# Caenorhabditis elegans math-33 – Ubiquitin carboxyl-terminal hydrolase 7

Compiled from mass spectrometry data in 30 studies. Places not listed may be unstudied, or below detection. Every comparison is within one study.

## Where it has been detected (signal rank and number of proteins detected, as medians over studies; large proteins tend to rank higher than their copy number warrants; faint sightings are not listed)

young adult	#520 of 4900 (3 studies, 350 to 730)
embryo	#380 of 1900 (1 study)
whole animal	#670 of 4700 (4 studies, 390 to 830)
larva	#680 of 3300 (1 study)
dauer larva	#680 of 3100 (1 study)
whole organism	#870 of 4100 (6 studies, 800 to 1100)
whole body	#1200 of 5100 (9 studies, middle half 620 to 1400)
gonad	#870 of 2500 (1 study)
L4 larva	#1100 of 3800 (2 studies, 1000 to 1300)
gravid adult	#1200 of 3400 (1 study)
intestine	#1200 of 2100 (1 study)
adult worm	#1400 of 2100 (1 study)

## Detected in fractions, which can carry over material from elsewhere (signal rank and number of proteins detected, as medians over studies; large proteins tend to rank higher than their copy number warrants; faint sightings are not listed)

whole-animal lysate, insoluble fraction	#310 of 2700 (1 study)
whole-animal lysate, soluble fraction	#590 of 4000 (1 study)
whole animal, insoluble fraction	#700 of 3900 (1 study)

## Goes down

added Sip1 vs no added chaperone [soluble fraction of lysate from non-synchronized hsp-17 deletion Caenorhabditis elegans heated at 37 °C]: 1.7-fold (n=4)
added Hsp16.2 vs no added chaperone [insoluble fraction of lysate from non-synchronized hsp-17 deletion Caenorhabditis elegans heated at 37 °C]: 3-fold (n=4)
daf-2(e1370) vs wild type, both at day 15 of adulthood [whole adult C. elegans worms]: 1.7-fold (n=4)

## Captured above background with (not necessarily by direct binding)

anti-Lys48-linked polyubiquitin IP vs anti-FLAG control IP [immunoprecipitates from wild-type Caenorhabditis elegans at day 5 of adulthood]: quantified only in K48 polyUb IP (n=3)

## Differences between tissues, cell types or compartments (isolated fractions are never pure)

gonad vs intestine, tissue pooled from five worms [Caenorhabditis elegans]: 1.8-fold higher (n=4)
gonad vs intestine [Caenorhabditis elegans]: 6.1-fold higher (n=3)